# Plasmodium falciparum PF3D7_1205800 High mobility group protein B3, putative

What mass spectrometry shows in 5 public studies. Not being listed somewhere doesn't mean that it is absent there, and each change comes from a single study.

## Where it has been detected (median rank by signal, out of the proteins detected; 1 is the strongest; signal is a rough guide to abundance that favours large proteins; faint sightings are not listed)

- gametocytes; no. 1900 of 4300 (1 study)
- cultured cells (Plasmodium falciparum with Homo sapiens); no. 1600 of 2500 (1 study)
- asexual blood stage (Plasmodium falciparum with Homo sapiens); no. 2500 of 5900 (1 study)
- cultured cells; no. 2000 of 3800 (2 studies, 1600 to 2500)

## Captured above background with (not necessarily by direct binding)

- PHD2-GFP pull-down vs control beads — GFP-trap pull-downs from nuclear extract of mixed-stage asexual Plasmodium falciparum 3D7 parasites — 6-fold (n=4)
- BDP1-GFP pull-down vs control beads — GFP-trap pull-downs from nuclear extract of mixed-stage asexual Plasmodium falciparum 3D7 parasites — 4.2-fold (n=4)
- PF3D7_0306100-GFP pull-down vs control beads — GFP-trap pull-downs from nuclear extract of mixed-stage asexual Plasmodium falciparum 3D7 parasites — 22-fold (n=4)
- PF3D7_1225200-GFP pull-down vs control beads — GFP-trap pull-downs from nuclear extract of mixed-stage asexual Plasmodium falciparum 3D7 parasites — 31-fold (n=4); this study has 2 more such comparisons